**Arabidopsis thaliana At2g46540 (At2g46540/F11C10.23)**

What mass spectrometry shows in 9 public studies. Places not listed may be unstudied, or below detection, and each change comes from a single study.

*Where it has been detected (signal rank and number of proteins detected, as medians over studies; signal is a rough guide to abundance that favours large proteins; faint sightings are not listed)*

* cultured cells | #970 of 4700 (2 studies, 620 to 1300)
* leaf | #1700 of 3100 (2 studies, 1600 to 1800)
* root | #3700 of 7600 (3 studies, 1600 to 4100)

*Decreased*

* carbon starvation vs control with carbon, in atg5 knockout, in Arabidopsis thaliana plants: 2.5x (n=4)
* carbon starvation vs control with carbon, in atg7 knockout, in Arabidopsis thaliana plants: 2x (n=4)
* carbon starvation vs control with carbon, in atg8 nine-gene mutant, in Arabidopsis thaliana plants: 1.7x (n=4)

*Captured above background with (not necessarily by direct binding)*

* MTF BirA mitochondrial pull-down vs wild-type control pull-down, in streptavidin pull-downs of mitochondria from Arabidopsis thaliana root cell cultures: 2.5x (n=3)
* mRACE pull-down of MTF-labelled mitochondria vs wild-type negative control, root cultures, in mRACE affinity purifications from Arabidopsis thaliana root cultures: 2.3x (n=3)